# Whole-cell proteome of Pseudomonas aeruginosa PAO1 grown with DMSO vehicle [1-421 of 3793]

Pseudomonas aeruginosa PAO1 cells were grown in culture with 1% DMSO as a vehicle control for compound treatment. The cells were lysed by bead disruption, and the unenriched whole-cell proteins were digested and measured by label-free DIA mass spectrometry.

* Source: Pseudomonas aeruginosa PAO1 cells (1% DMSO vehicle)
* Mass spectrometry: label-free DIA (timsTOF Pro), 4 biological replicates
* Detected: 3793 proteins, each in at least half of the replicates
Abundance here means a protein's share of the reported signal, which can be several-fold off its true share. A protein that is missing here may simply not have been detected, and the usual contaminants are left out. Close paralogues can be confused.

1. Elongation factor Tu (tufA) — 12000 ppm
2. Co-chaperonin GroES (groES) — 11000 ppm
3. ATP synthase subunit alpha (atpA) — 9100 ppm
4. Superoxide dismutase [Fe] (sodB) — 6900 ppm
5. Chaperonin GroEL (groEL) — 6600 ppm
6. B-type flagellin (fliC) — 6100 ppm
7. Alkyl hydroperoxide reductase C (ahpC) — 5300 ppm
8. Elongation factor G 1 (fusA) — 5200 ppm
9. Isocitrate dehydrogenase (icd) — 5200 ppm
10. Phenazine biosynthesis protein PhzB2 (phzB2) — 5100 ppm
11. Pterin-4-alpha-carbinolamine dehydratase (phhB) — 4500 ppm
12. L-arginine-binding protein (aotJ) — 4300 ppm
13. Elongation factor Ts (tsf) — 4100 ppm
14. UspA domain-containing protein (PA3309) — 4000 ppm
15. DNA-binding protein HU-beta (hupB) — 3800 ppm
16. Trigger factor (tig) — 3700 ppm
17. Arginine deiminase (arcA) — 3700 ppm
18. 4-hydroxyphenylpyruvate dioxygenase (hpd) — 3700 ppm
19. ATP synthase subunit beta (atpD) — 3600 ppm
20. Small ribosomal subunit protein bS1 (rpsA) — 3500 ppm
21. Small ribosomal subunit protein uS4 (rpsD) — 3500 ppm
22. Alkyl hydroperoxide reductase C (PA3529) — 3500 ppm
23. Aconitate hydratase B (acnB) — 3500 ppm
24. Dihydrolipoyl dehydrogenase (lpdG) — 3500 ppm
25. Large ribosomal subunit protein uL1 (rplA) — 3400 ppm
26. Succinate--CoA ligase [ADP-forming] subunit alpha (sucD) — 3300 ppm
27. Small ribosomal subunit protein uS14 (rpsN) — 3200 ppm
28. Elongation factor P (efp) — 3200 ppm
29. L-glutamate/L-aspartate-binding protein (PA1342) — 3200 ppm
30. Adenylate kinase (adk) — 3100 ppm
31. Type IV major pilin protein PilA (pilA) — 3100 ppm
32. Large ribosomal subunit protein uL16 (rplP) — 3100 ppm
33. Nucleoside diphosphate kinase (ndk) — 3100 ppm
34. Large ribosomal subunit protein bL21 (rplU) — 3100 ppm
35. Small ribosomal subunit protein bS6 (rpsF) — 3100 ppm
36. Electron transfer flavoprotein subunit beta (etfB) — 3000 ppm
37. Small ribosomal subunit protein uS2 (rpsB) — 3000 ppm
38. UPF0312 protein PA0423 (PA0423) — 2800 ppm
39. 5-methylphenazine-1-carboxylate 1-monooxygenase (phzS) — 2800 ppm
40. Large ribosomal subunit protein bL28 (rpmB) — 2800 ppm
41. Small ribosomal subunit protein uS17 (rpsQ) — 2800 ppm
42. Large ribosomal subunit protein uL5 (rplE) — 2800 ppm
43. Probable cold-shock protein (PA0456) — 2800 ppm
44. Small ribosomal subunit protein bS16 (rpsP) — 2700 ppm
45. ATP synthase gamma chain (atpG) — 2700 ppm
46. Adenylosuccinate synthetase (purA) — 2700 ppm
47. Small ribosomal subunit protein uS7 (rpsG) — 2600 ppm
48. Succinate--CoA ligase [ADP-forming] subunit beta (sucC) — 2600 ppm
49. Chaperone protein HtpG (htpG) — 2600 ppm
50. DNA-directed RNA polymerase subunit alpha (rpoA) — 2600 ppm
51. Large ribosomal subunit protein bL17 (rplQ) — 2500 ppm
52. Putrescine-binding periplasmic protein SpuD (spuD) — 2500 ppm
53. Large ribosomal subunit protein bL19 (rplS) — 2500 ppm
54. Biotin carboxylase (accC) — 2500 ppm
55. Ferric uptake regulation protein (fur) — 2400 ppm
56. Small ribosomal subunit protein bS18 (rpsR) — 2400 ppm
57. Large ribosomal subunit protein bL25 (rplY) — 2400 ppm
58. Large ribosomal subunit protein uL6 (rplF) — 2400 ppm
59. Chaperone protein DnaK (dnaK) — 2400 ppm
60. DNA-directed RNA polymerase subunit beta' (rpoC) — 2300 ppm
61. ATP-dependent Clp protease ATP-binding subunit ClpX (clpX) — 2300 ppm
62. Aromatic-amino-acid aminotransferase (phhC) — 2300 ppm
63. Malic enzyme (PA5046) — 2300 ppm
64. Small ribosomal subunit protein uS10 (rpsJ) — 2300 ppm
65. Ornithine carbamoyltransferase, catabolic (arcB) — 2300 ppm
66. 3-oxoacyl-[acyl-carrier-protein] reductase FabG (fabG) — 2300 ppm
67. Large ribosomal subunit protein uL18 (rplR) — 2300 ppm
68. Small ribosomal subunit protein uS5 (rpsE) — 2200 ppm
69. Serine hydroxymethyltransferase 3 (glyA3) — 2200 ppm
70. Beta sliding clamp (dnaN) — 2200 ppm
71. Large ribosomal subunit protein bL20 (rplT) — 2200 ppm
72. Ferredoxin--NADP reductase (fpr) — 2200 ppm
73. Phosphoenolpyruvate synthase (ppsA) — 2200 ppm
74. Electron transfer flavoprotein subunit alpha (etfA) — 2200 ppm
75. Inorganic pyrophosphatase (ppa) — 2200 ppm
76. Azurin (azu) — 2200 ppm
77. Adenosylhomocysteinase (ahcY) — 2200 ppm
78. Leucine-, isoleucine-, valine-, threonine-, and alanine-binding protein (braC) — 2200 ppm
79. Glycine cleavage system H protein 1 (gcvH1) — 2200 ppm
80. 5-aminovalerate aminotransferase DavT (davT) — 2200 ppm
81. Glyceraldehyde-3-phosphate dehydrogenase (PA3001) — 2100 ppm
82. Ubiquinol-cytochrome c reductase iron-sulfur subunit (PA4431) — 2100 ppm
83. Acetyl-CoA acetyltransferase (atoB) — 2100 ppm
84. Transcription termination/antitermination protein NusG (nusG) — 2100 ppm
85. fumarylacetoacetase (fahA) — 2100 ppm
86. Chitin-binding protein CbpD (cbpD) — 2100 ppm
87. Branched-chain-amino-acid aminotransferase (ilvE) — 2000 ppm
88. aminomethyltransferase (gcvT2) — 2000 ppm
89. Large ribosomal subunit protein uL13 (rplM) — 2000 ppm
90. Large ribosomal subunit protein uL10 (rplJ) — 2000 ppm
91. UDP-N-acetyl-2-amino-2-deoxy-D-glucuronate oxidase (wbpB) — 2000 ppm
92. Glutaminase-asparaginase (ansB) — 2000 ppm
93. Ribosome-recycling factor (frr) — 2000 ppm
94. Succinylornithine transaminase/acetylornithine aminotransferase (aruC) — 1900 ppm
95. DNA-directed RNA polymerase subunit beta (rpoB) — 1900 ppm
96. Nitrogen regulatory protein P-II 2 (glnK) — 1900 ppm
97. Small ribosomal subunit protein uS8 (rpsH) — 1900 ppm
98. 3-hydroxydecanoyl-[acyl-carrier-protein] dehydratase (fabA) — 1900 ppm
99. Small ribosomal subunit protein uS13 (rpsM) — 1900 ppm
100. succinate dehydrogenase (sdhB) — 1800 ppm
101. Probable enoyl-CoA hydratase/isomerase (PA0745) — 1800 ppm
102. Pyruvate dehydrogenase E1 component (aceE) — 1800 ppm
103. Isocitrate lyase (PA2634) — 1800 ppm
104. Phenazine biosynthesis protein PhzD1 (phzD1/phzD2) — 1800 ppm
105. Large ribosomal subunit protein uL3 (rplC) — 1800 ppm
106. Septum site-determining protein MinD (minD) — 1800 ppm
107. Insulin-cleaving metalloproteinase outer membrane protein (icmP) — 1800 ppm
108. Succinate dehydrogenase flavoprotein subunit (sdhA) — 1800 ppm
109. Polyribonucleotide nucleotidyltransferase (pnp) — 1800 ppm
110. Major outer membrane lipoprotein (oprI) — 1700 ppm
111. UDP-N-acetyl-D-glucosamine 6-dehydrogenase (wbpA) — 1700 ppm
112. NAD-specific glutamate dehydrogenase (gdhB) — 1700 ppm
113. Large ribosomal subunit protein uL14 (rplN) — 1700 ppm
114. Large ribosomal subunit protein uL2 (rplB) — 1700 ppm
115. Probable binding protein component of ABC sugar transporter (PA3190) — 1700 ppm
116. Probable pyridoxamine 5'-phosphate oxidase (phzG1) — 1700 ppm
117. MvaT (mvaT) — 1700 ppm
118. Enoyl-[acyl-carrier-protein] reductase [NADH] (fabV) — 1700 ppm
119. Glycine dehydrogenase (decarboxylating) 1 (gcvP1) — 1700 ppm
120. PrkA AAA domain-containing protein (PA0588) — 1700 ppm
121. Catalase A (katA) — 1600 ppm
122. Enolase (eno) — 1600 ppm
123. Large ribosomal subunit protein uL4 (rplD) — 1600 ppm
124. Maleylacetoacetate isomerase (maiA) — 1600 ppm
125. 3-hydroxyacyl-[acyl-carrier-protein] dehydratase FabZ (fabZ) — 1600 ppm
126. Phosphoglycerate kinase (pgk) — 1600 ppm
127. Large ribosomal subunit protein bL9 (rplI) — 1600 ppm
128. Phosphoenolpyruvate carboxykinase (ATP) (pckA) — 1500 ppm
129. Probable cold-shock protein (PA1159) — 1500 ppm
130. Proline--tRNA ligase (proS) — 1500 ppm
131. Probable acyl-CoA thiolase (PA2553) — 1500 ppm
132. Thiol peroxidase (tpx) — 1500 ppm
133. UDP-3-O-acyl-N-acetylglucosamine deacetylase (lpxC) — 1500 ppm
134. Malonyl CoA-acyl carrier protein transacylase (fabD) — 1400 ppm
135. Putative isovaleryl-CoA dehydrogenase (liuA) — 1400 ppm
136. Probable FMN oxidoreductase (PA3723) — 1400 ppm
137. Chaperone protein ClpB (clpB) — 1400 ppm
138. Translation initiation factor IF-2 (infB) — 1400 ppm
139. Small ribosomal subunit protein uS9 (rpsI) — 1400 ppm
140. Uncharacterized protein PA1579 (PA1579) — 1400 ppm
141. Probable aldehyde dehydrogenase (PA5312) — 1400 ppm
142. PhoP/Q and low Mg2+ inducible outer membrane protein H1 (oprH) — 1400 ppm
143. Transketolase (tktA) — 1400 ppm
144. Dihydrolipoyllysine-residue succinyltransferase component of 2-oxoglutarate dehydrogenase complex (sucB) — 1400 ppm
145. Tripartite tricarboxylate transporter substrate binding protein (PA0754) — 1400 ppm
146. S-adenosylmethionine synthase (metK) — 1300 ppm
147. Fructose-bisphosphate aldolase (fba) — 1300 ppm
148. Small ribosomal subunit protein uS15 (rpsO) — 1300 ppm
149. Citrate synthase (prpC) — 1300 ppm
150. 3-hydroxyisobutyrate dehydrogenase (mmsB) — 1300 ppm
151. ATP synthase subunit b (atpF) — 1300 ppm
152. Methyl-accepting chemotaxis protein PctB (pctB) — 1300 ppm
153. Probable binding protein component of ABC transporter (PA4496) — 1300 ppm
154. Isoleucine--tRNA ligase (ileS) — 1300 ppm
155. Isocitrate dehydrogenase (idh) — 1300 ppm
156. Dihydrolipoyllysine-residue acetyltransferase component of pyruvate dehydrogenase complex (aceF) — 1300 ppm
157. Phosphomannomutase/phosphoglucomutase (algC) — 1300 ppm
158. Citrate synthase (gltA) — 1300 ppm
159. Large ribosomal subunit protein uL22 (rplV) — 1300 ppm
160. Transcription termination/antitermination protein NusA (nusA) — 1300 ppm
161. Thioredoxin (trxA) — 1300 ppm
162. Glutaryl-CoA dehydrogenase (gcdH) — 1300 ppm
163. Glutarate-semialdehyde dehydrogenase (davD) — 1300 ppm
164. Probable binding protein component of ABC iron transporter PA5217 (PA5217) — 1300 ppm
165. Glutamyl-tRNA(Gln) amidotransferase subunit A (gatA) — 1200 ppm
166. ATP-dependent Clp protease proteolytic subunit 2 (clpP2) — 1200 ppm
167. Serine hydroxymethyltransferase 2 (glyA2) — 1200 ppm
168. Acetyl-coenzyme A synthetase 1 (acsA1) — 1200 ppm
169. 3-oxoadipate CoA-transferase (dhcA) — 1200 ppm
170. Protein-export protein SecB (secB) — 1200 ppm
171. Protein hcp1 (hcp1) — 1200 ppm
172. Probable carbamoyl transferase (PA2069) — 1200 ppm
173. 2-heptyl-4(1H)-quinolone synthase subunit PqsB (pqsB) — 1200 ppm
174. Large ribosomal subunit protein uL11 (rplK) — 1200 ppm
175. Trans-2,3-dihydro-3-hydroxyanthranilate isomerase (phzF1) — 1200 ppm
176. Cytochrome c oxidase, cbb3-type, CcoO subunit (ccoO1) — 1200 ppm
177. Methyltransferase domain-containing protein (PA1216) — 1200 ppm
178. Probable binding protein component of ABC transporter (PA0604) — 1200 ppm
179. Small ribosomal subunit protein uS11 (rpsK) — 1200 ppm
180. Glycine zipper domain-containing protein (PA0070) — 1200 ppm
181. 2-oxoisovalerate dehydrogenase subunit alpha (bkdA1) — 1100 ppm
182. RNA polymerase-binding transcription factor DksA (dksA) — 1100 ppm
183. Probable cystathionine gamma-lyase (PA0400) — 1100 ppm
184. Small ribosomal subunit protein bS21 (rpsU) — 1100 ppm
185. Arginine biosynthesis bifunctional protein ArgJ (argJ) — 1100 ppm
186. Phenylalanine-4-hydroxylase (phhA) — 1100 ppm
187. Alanine racemase, catabolic (dadX) — 1100 ppm
188. Fatty acid oxidation complex subunit alpha (fadB) — 1100 ppm
189. Glutamine synthetase (glnA) — 1100 ppm
190. MaoC-like domain-containing protein (PA3302) — 1100 ppm
191. Aspartate aminotransferase (aspC) — 1100 ppm
192. Carbamate kinase (arcC) — 1100 ppm
193. Pyruvate kinase (pykA) — 1100 ppm
194. Small ribosomal subunit protein uS12 (rpsL) — 1100 ppm
195. Ketol-acid reductoisomerase (NADP(+)) (ilvC) — 1100 ppm
196. Putative 3-methylglutaconyl-CoA hydratase (liuC) — 1100 ppm
197. 2,3,4,5-tetrahydropyridine-2,6-dicarboxylate N-succinyltransferase (dapD) — 1100 ppm
198. DNA polymerase III subunit epsilon (dnaQ) — 1100 ppm
199. Uncharacterized protein PA3922 (PA3922) — 1100 ppm
200. Small ribosomal subunit protein uS3 (rpsC) — 1100 ppm
201. Cell division topological specificity factor (minE) — 1100 ppm
202. CTP synthase (pyrG) — 1100 ppm
203. Probable dna-binding stress protein (PA0962) — 1100 ppm
204. Carboxypeptidase regulatory-like domain-containing protein (PA1324) — 1100 ppm
205. Transcription elongation factor GreA (greA) — 1100 ppm
206. Probable enoyl-CoA hydratase/isomerase (PA0744) — 1100 ppm
207. Probable binding protein component of ABC transporter (PA5076) — 1100 ppm
208. 2-heptyl-4(1H)-quinolone synthase subunit PqsC (pqsC) — 1100 ppm
209. Acetyl-coenzyme A carboxylase carboxyl transferase subunit beta (accD) — 1100 ppm
210. Malate synthase G (glcB) — 1100 ppm
211. Ribose-phosphate pyrophosphokinase (prs) — 1100 ppm
212. Protein RecA (recA) — 1100 ppm
213. Uncharacterized PhzA/B-like protein PA3332 (PA3332) — 1100 ppm
214. Large ribosomal subunit protein bL12 (rplL) — 1000 ppm
215. Ribonucleoside-diphosphate reductase (nrdA) — 1000 ppm
216. Two-component response regulator PhoP (phoP) — 1000 ppm
217. ATP synthase epsilon chain (atpC) — 1000 ppm
218. Lipoprotein (PA4639) — 1000 ppm
219. Glycine cleavage system H protein 2 (gcvH2) — 1000 ppm
220. 4-hydroxy-tetrahydrodipicolinate synthase (dapA) — 1000 ppm
221. Large ribosomal subunit protein uL23 (rplW) — 1000 ppm
222. Serine--tRNA ligase (serS) — 1000 ppm
223. Solute-binding protein family 3/N-terminal domain-containing protein (PA3313) — 1000 ppm
224. Phosphoribosylaminoimidazole-succinocarboxamide synthase (purC) — 1000 ppm
225. Cell division protein FtsZ (ftsZ) — 1000 ppm
226. Methionine--tRNA ligase (metG) — 1000 ppm
227. Helix destabilizing protein of bacteriophage Pf1 (PA0720) — 1000 ppm
228. Cystathionine beta-synthase (PA0399) — 1000 ppm
229. Dihydrolipoyl dehydrogenase (lpdV) — 1000 ppm
230. Peptidyl-prolyl cis-trans isomerase (ppiB) — 990 ppm
231. Phosphoglucosamine mutase (glmM) — 990 ppm
232. L-cysteine transporter of ABC system FliY (PA0314) — 990 ppm
233. Aspartate--tRNA(Asp/Asn) ligase (aspS) — 990 ppm
234. Homogentisate 1,2-dioxygenase (hmgA) — 980 ppm
235. Probable aldehyde dehydrogenase (PA4022) — 980 ppm
236. Dipeptide-binding protein (PA4500) — 980 ppm
237. Small ribosomal subunit protein bS20 (rpsT) — 980 ppm
238. Aconitate hydratase A (acnA) — 980 ppm
239. Probable outer membrane protein (PA2760) — 980 ppm
240. Tyrosine--tRNA ligase 2 (tyrS2) — 980 ppm
241. Ribonuclease E (rne) — 980 ppm
242. Transcription termination factor Rho (rho) — 970 ppm
243. Phenazine biosynthesis protein PhzB1 (phzB1) — 960 ppm
244. Ribonucleoside-diphosphate reductase subunit beta (nrdB) — 960 ppm
245. Lysine--tRNA ligase (lysS) — 960 ppm
246. Arginine--tRNA ligase (argS) — 960 ppm
247. Sec translocon accessory complex subunit YajC (yajC) — 950 ppm
248. Energy-dependent translational throttle protein EttA (ettA) — 950 ppm
249. Probable sulfite or nitrite reductase (PA4130) — 950 ppm
250. Phosphoribosylformylglycinamidine cyclo-ligase (purM) — 950 ppm
251. Lipoamide acyltransferase component of branched-chain alpha-keto acid dehydrogenase complex (bkdB) — 940 ppm
252. Aminoglycoside phosphotransferase domain-containing protein (PA4701) — 940 ppm
253. RNA polymerase sigma factor RpoD (rpoD) — 940 ppm
254. Carbamoyl phosphate synthase small chain (carA) — 940 ppm
255. Glyoxalase (PA5245) — 940 ppm
256. UDP-N-acetylglucosamine 1-carboxyvinyltransferase (murA) — 940 ppm
257. Putative 4-hydroxy-4-methyl-2-oxoglutarate aldolase (PA1772) — 930 ppm
258. oxoglutarate dehydrogenase (succinyl-transferring) (sucA) — 930 ppm
259. Probable transglycolase (PA1171) — 930 ppm
260. Formate-dependent phosphoribosylglycinamide formyltransferase (purT) — 930 ppm
261. Fumarate hydratase class I (PA4333) — 920 ppm
262. Glutamate-1-semialdehyde 2,1-aminomutase (hemL) — 920 ppm
263. Amino acid (Lysine/arginine/ornithine/histidine/octopine) ABC transporter periplasmic binding protein (PA5153) — 920 ppm
264. NAD/NADP-dependent betaine aldehyde dehydrogenase (betB) — 910 ppm
265. Probable oxidoreductase (PA1833) — 910 ppm
266. aconitate hydratase (PA0794) — 910 ppm
267. UspA domain-containing protein (PA4352) — 900 ppm
268. Glycine zipper 2TM domain-containing protein (PA1053) — 900 ppm
269. Outer membrane porin F (oprF) — 890 ppm
270. Phenazine-1-carboxylate N-methyltransferase (phzM) — 890 ppm
271. UDP-2-acetamido-2-deoxy-3-oxo-D-glucuronate aminotransferase (wbpE) — 890 ppm
272. Porin D (oprD) — 880 ppm
273. Thiosulfate-binding protein (cysP) — 870 ppm
274. Peptidyl-prolyl cis-trans isomerase (slyD) — 870 ppm
275. Nitroreductase domain-containing protein (PA2575) — 860 ppm
276. Transaldolase (tal) — 860 ppm
277. Aminopeptidase N (pepN) — 860 ppm
278. Cysteine desulfurase IscS (iscS) — 860 ppm
279. CoA transferase (PA0446) — 860 ppm
280. D-3-phosphoglycerate dehydrogenase (serA) — 860 ppm
281. Phosphoserine aminotransferase (serC) — 860 ppm
282. Fructose-1,6-bisphosphatase class 1 (fbp) — 850 ppm
283. D-amino acid dehydrogenase 1 (dadA1) — 850 ppm
284. Ecotin (eco) — 850 ppm
285. MaoC-like domain-containing protein (PA4015) — 840 ppm
286. DNA-binding dual transcriptional regulator OmpR (amgR) — 840 ppm
287. Chaperone protein DnaJ (dnaJ) — 840 ppm
288. Phosphoribosylformylglycinamidine synthase (purL) — 840 ppm
289. Cysteine--tRNA ligase (cysS) — 840 ppm
290. dTDP-4-dehydrorhamnose 3,5-epimerase (rmlC) — 830 ppm
291. Aspartyl/glutamyl-tRNA(Asn/Gln) amidotransferase subunit B (gatB) — 830 ppm
292. Probable malate:quinone oxidoreductase 2 (mqo2) — 830 ppm
293. N-succinylglutamate 5-semialdehyde dehydrogenase (astD) — 820 ppm
294. Protein HflK (hflK) — 820 ppm
295. Tol-Pal system protein TolB (tolB) — 820 ppm
296. UDP-2,3-diacetamido-2,3-dideoxy-D-glucuronate 2-epimerase (wbpI) — 810 ppm
297. Lon protease (lon) — 810 ppm
298. Aspartate-semialdehyde dehydrogenase (asd) — 810 ppm
299. Glyceraldehyde-3-phosphate dehydrogenase (gap) — 800 ppm
300. Threonine--tRNA ligase (thrS) — 800 ppm
301. Small ribosomal subunit protein uS19 (rpsS) — 800 ppm
302. Probable short-chain dehydrogenase (PA2554) — 790 ppm
303. Bifunctional protein PutA (putA) — 790 ppm
304. GMP synthase [glutamine-hydrolyzing] (guaA) — 790 ppm
305. 2,3-bisphosphoglycerate-independent phosphoglycerate mutase (gpmI) — 790 ppm
306. 6,7-dimethyl-8-ribityllumazine synthase (ribH) — 790 ppm
307. Probable binding protein component of ABC transporter (PA2204) — 790 ppm
308. Acyl carrier protein 1 (acpP1) — 780 ppm
309. Soluble pyridine nucleotide transhydrogenase (sthA) — 770 ppm
310. Type IV pilus assembly protein PilF (pilF) — 770 ppm
311. Probable short-chain dehydrogenase (PA4907) — 770 ppm
312. 3-oxoadipate CoA-transferase (dhcB) — 770 ppm
313. Protein HflC (hflC) — 760 ppm
314. Methylmalonate-semialdehyde dehydrogenase [acylating] (mmsA) — 760 ppm
315. DNA gyrase subunit A (gyrA) — 760 ppm
316. Glucose-1-phosphate thymidylyltransferase (rmlA) — 750 ppm
317. Uncharacterized protein (PA5220) — 750 ppm
318. Condensation domain-containing protein (PA3329) — 750 ppm
319. Inosine-5'-monophosphate dehydrogenase (guaB) — 750 ppm
320. Phenazine biosynthesis protein PhzE (phzE1) — 750 ppm
321. Large ribosomal subunit protein uL15 (rplO) — 750 ppm
322. Tryptophan--tRNA ligase (trpS) — 750 ppm
323. Bacterial ferritin (ftnA) — 740 ppm
324. Phosphogluconate dehydratase (edd) — 740 ppm
325. Positive alginate biosynthesis regulatory protein (algR) — 740 ppm
326. Anthraniloyl-CoA anthraniloyltransferase (pqsD) — 740 ppm
327. Chorismate synthase (aroC) — 730 ppm
328. Bacterioferritin BfrB (bfrB) — 730 ppm
329. Peptidyl-prolyl cis-trans isomerase (PA3262) — 730 ppm
330. Large ribosomal subunit protein uL30 (rpmD) — 730 ppm
331. Low specificity L-threonine aldolase (ltaE) — 730 ppm
332. Transcriptional regulator CysB (cysB) — 730 ppm
333. UDP-2-acetamido-3-amino-2,3-dideoxy-D-glucuronate N-acetyltransferase (wbpD) — 720 ppm
334. Glutamine--tRNA ligase (glnS) — 720 ppm
335. Thioredoxin peroxidase (bcp) — 710 ppm
336. Zinc chaperone CobW (cobW) — 710 ppm
337. Probable acyl-CoA dehydrogenase (PA0506) — 710 ppm
338. Probable cytochrome c1 (PA4429) — 710 ppm
339. Aspartokinase (lysC) — 710 ppm
340. Protein translocase subunit SecA (secA) — 710 ppm
341. Probable carbamoyl transferase (PA5005) — 710 ppm
342. Nucleoside diphosphate kinase regulator (rnk) — 710 ppm
343. UspA domain-containing protein (PA1789) — 700 ppm
344. ATP-dependent protease ATPase subunit HslU (hslU) — 700 ppm
345. Carbamoyl phosphate synthase large chain (carB) — 700 ppm
346. Probable chemotaxis protein (PA3349) — 700 ppm
347. Delta-aminolevulinic acid dehydratase (hemB) — 700 ppm
348. Periplasmic tail-specific protease (prc) — 690 ppm
349. Probable glutamine synthetase (spuI) — 690 ppm
350. Stringent starvation protein A (sspA) — 690 ppm
351. Putrescine--pyruvate aminotransferase (spuC) — 690 ppm
352. Thiol:disulfide interchange protein DsbA (dsbA) — 690 ppm
353. Cell division protein ZipA (zipA) — 680 ppm
354. 2-methylisocitrate lyase (prpB) — 680 ppm
355. NH(3)-dependent NAD(+) synthetase (nadE) — 680 ppm
356. Leucine--tRNA ligase (leuS) — 680 ppm
357. ABC transporter substrate-binding protein (PA3836) — 680 ppm
358. Lipotoxon F, LptF (lptF) — 680 ppm
359. Probable malate:quinone oxidoreductase 1 (mqo1) — 670 ppm
360. Probable Fe(2+)-trafficking protein (PA5148) — 670 ppm
361. Probable acyl-CoA dehydrogenase (PA2552) — 670 ppm
362. Cysteine synthase (cysK) — 670 ppm
363. Beta-ketoacyl-ACP synthase I (fabB) — 670 ppm
364. Peptidoglycan-associated lipoprotein (pal) — 670 ppm
365. Type VI secretion system sheath protein TssC1 (tssC1) — 670 ppm
366. oligopeptidase A (prlC) — 670 ppm
367. Lipoprotein (PA3674) — 660 ppm
368. serine-type D-Ala-D-Ala carboxypeptidase (dacC) — 660 ppm
369. dTDP-glucose 4,6-dehydratase (rmlB) — 660 ppm
370. Pyrroline-5-carboxylate reductase (proC) — 650 ppm
371. Hydrogen cyanide synthase subunit HcnB (hcnB) — 650 ppm
372. Ubiquinone/menaquinone biosynthesis C-methyltransferase UbiE (ubiE) — 650 ppm
373. Class I SAM-dependent methyltransferase (PA3335) — 650 ppm
374. Succinate dehydrogenase hydrophobic membrane anchor subunit (sdhD) — 650 ppm
375. Periplasmic serine endoprotease DegP-like (mucD) — 640 ppm
376. Beta-ketodecanoyl-[acyl-carrier-protein] synthase (PA3286) — 630 ppm
377. Thiazole synthase (thiG) — 630 ppm
378. Acetyl-CoA carboxylase alpha subunit (PA1076) — 620 ppm
379. 4-hydroxy-tetrahydrodipicolinate reductase (dapB) — 620 ppm
380. Single-stranded DNA-binding protein (ssb) — 620 ppm
381. Cell shape-determining protein MreB (mreB) — 620 ppm
382. Alanine--tRNA ligase (alaS) — 620 ppm
383. Carbonic anhydrase (PA0102) — 620 ppm
384. Glutamine--fructose-6-phosphate aminotransferase [isomerizing] (glmS) — 620 ppm
385. Valine--tRNA ligase (valS) — 620 ppm
386. 3-oxoacyl-[acyl-carrier-protein] synthase 2 (fabF1) — 610 ppm
387. Lactoylglutathione lyase (gloA) — 610 ppm
388. Elastase (lasB) — 610 ppm
389. Ribosome-binding ATPase YchF (ychF) — 610 ppm
390. Methylenetetrahydrofolate reductase (metF) — 610 ppm
391. Phosphoribosylamine--glycine ligase (purD) — 610 ppm
392. Probable acyl-CoA dehydrogenase (PA0746) — 610 ppm
393. Recombination-associated protein RdgC (rdgC) — 600 ppm
394. DUF883 domain-containing protein (PA3040) — 600 ppm
395. Dehydrogenase (PA0943) — 600 ppm
396. Bifunctional protein PyrR (pyrR) — 590 ppm
397. 50S ribosomal subunit assembly factor BipA (typA) — 590 ppm
398. Catabolite repression control protein (crc) — 590 ppm
399. SCP2 domain-containing protein (PA1830) — 590 ppm
400. UDP-N-acetylmuramoylalanine--D-glutamate ligase (murD) — 590 ppm
401. N-succinylarginine dihydrolase (astB) — 590 ppm
402. DNA gyrase subunit B (gyrB) — 590 ppm
403. L-ornithine N(5)-monooxygenase (pvdA) — 580 ppm
404. Electron transfer flavoprotein-ubiquinone oxidoreductase (PA2953) — 580 ppm
405. Putative ATP-dependent zinc protease domain-containing protein (PA1768) — 580 ppm
406. Alcohol dehydrogenase (adhA) — 580 ppm
407. Protein translocase subunit SecY (secY) — 580 ppm
408. Peptidyl-prolyl cis-trans isomerase D (ppiD) — 580 ppm
409. Phytanoyl-CoA dioxygenase family protein (PA1218) — 580 ppm
410. Acetyl-coenzyme A carboxylase carboxyl transferase subunit alpha (accA) — 580 ppm
411. Peptidase M48 domain-containing protein (PA4632) — 570 ppm
412. Nonspecific ribonucleoside hydrolase (nuh) — 570 ppm
413. DUF2333 family protein (PA4842) — 570 ppm
414. Quinone oxidoreductase (qor) — 570 ppm
415. Argininosuccinate synthase (argG) — 570 ppm
416. Chitinase (chiC) — 570 ppm
417. Methionine aminopeptidase (map) — 570 ppm
418. Translation initiation factor IF-1 (infA) — 570 ppm
419. Putative imidazole glycerol phosphate synthase subunit hisF2 (hisF2) — 570 ppm
420. DNA-binding protein HU-alpha (hupA) — 560 ppm
421. Tim44-like domain-containing protein (PA5528) — 560 ppm

The most abundant proteins are the core machinery of a growing bacterium: elongation factors Tu, G and Ts, the GroEL/GroES chaperonin, ATP synthase subunits, TCA-cycle enzymes and many ribosomal proteins. The phenazine enzymes PhzB2 and PhzS, flagellin FliC and the type IV pilin PilA also rank high. This fits a pyocyanin-producing, motile culture.